# GPR1/FUN34/yaaH family protein (CHLRE_17g700750v5), Chlamydomonas reinhardtii

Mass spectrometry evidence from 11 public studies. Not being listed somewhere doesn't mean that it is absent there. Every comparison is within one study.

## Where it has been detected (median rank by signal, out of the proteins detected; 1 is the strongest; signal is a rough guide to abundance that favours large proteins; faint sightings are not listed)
• cultured cells: #730 of 2700 (9 studies, middle half 440 to 1200)

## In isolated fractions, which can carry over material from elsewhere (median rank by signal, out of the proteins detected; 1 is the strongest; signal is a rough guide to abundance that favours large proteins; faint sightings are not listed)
• cultured cells, membranes: #130 of 1800 (1 study)
• thylakoids, BN-PAGE gel region: #120 of 820 (1 study)
• cultured cells, thylakoid membranes: #320 of 1300 (1 study)

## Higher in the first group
• raif1 mutant vs wild type, in Chlamydomonas reinhardtii cells grown in TAP medium in the dark: 3.9x (n=2)

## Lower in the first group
• high light for 24 h vs normal light, in Chlamydomonas reinhardtii cells grown photoautotrophically in TP medium (strains CC-124, CC-125 and CC-4375 IFT46::YFP): 1.6x (n=12)
• very low CO2 (24 h) vs high CO2, in wild type, in Chlamydomonas reinhardtii CC-4349 cells grown photoautotrophically: 2.4x (n=6)